== Coiled-coil domain-containing protein 180 (CCDC180), Homo sapiens [Q9P1Z9] ==

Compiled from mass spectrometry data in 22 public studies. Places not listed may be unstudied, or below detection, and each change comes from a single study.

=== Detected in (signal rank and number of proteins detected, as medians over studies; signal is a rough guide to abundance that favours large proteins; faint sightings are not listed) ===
* iPSC-derived neural stem cells (Homo sapiens with Dengue virus); rank 95 of 1500 (1 study)
* iPSC-derived neural stem cells; rank 150 of 1500 (1 study)
* iPSC-derived neural stem cells (Homo sapiens with Zika virus); rank 160 of 1500 (1 study)
* testis; rank 220 of 2000 (1 study)
* tumor interstitial fluid; rank 400 of 2200 (1 study)
* chorionic villi; rank 370 of 1500 (1 study)
* thyroid; rank 730 of 1900 (1 study)
* pelvis bone marrow; rank 1700 of 5500 (1 study)
* decidua; rank 1100 of 1900 (1 study)
* lymph node; rank 1100 of 2000 (1 study)
* urinary bladder; rank 1000 of 1600 (1 study)
* heart left ventricle; rank 1900 of 5500 (1 study)
* fibroblastic foci; rank 1400 of 2700 (1 study)
* SW620 cells; rank 2800 of 6800 (1 study)
* KM12C cells; rank 2800 of 6800 (1 study)
* KM12SM cells; rank 2900 of 6700 (1 study)
* vertebra bone marrow; rank 2700 of 5400 (1 study)
* adrenal gland; rank 2200 of 3600 (1 study)
* colorectal tumor; rank 3800 of 10000 (1 study)
* sperm; rank 2800 of 5000 (3 studies, 2700 to 3100)
* colon goblet cells; rank 3900 of 6800 (1 study)
* CD34+ hematopoietic stem/progenitor cells; rank 4100 of 7000 (1 study)
* Merkel cell carcinoma xenograft tumor (Homo sapiens with Mus musculus); rank 5200 of 11000 (1 study)
* embryonic stem cells; rank 5400 of 9000 (1 study)
* embryoid bodies; rank 6000 of 9000 (1 study)
* foreskin fibroblasts; rank 6200 of 9000 (1 study)

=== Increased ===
* Sertoli cell only syndrome vs obstructive azoospermia with normal spermatogenesis, in formalin-fixed paraffin-embedded testis biopsies from men with azoospermia: 1.6x (n=9)

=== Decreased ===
* embryoid body differentiation vs undifferentiated stem cells, in embryoid bodies differentiated from human H9 embryonic stem cells vs human H9 embryonic stem cells: 1.3x (n=3)
* embryoid body differentiation vs undifferentiated stem cells, in embryoid bodies differentiated from human HS980 embryonic stem cells vs human HS980 embryonic stem cells: 1.4x (n=3)
* differentiated vs undifferentiated, wild type, in human SH-SY5Y neuroblastoma cells: 3.4x (n=3)
* stage T1 grade 2-3 vs stage Ta grade 1 tumours, in urothelial bladder cancer tissue from patients: 5.6x (n=6)
* stage T2-T3 grade 3 vs stage Ta grade 1 tumours, in urothelial bladder cancer tissue from patients: 7.3x (n=6)

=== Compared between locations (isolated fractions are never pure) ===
* nucleus vs whole cell input, in human neural stem cells: 1.8x lower (n=4)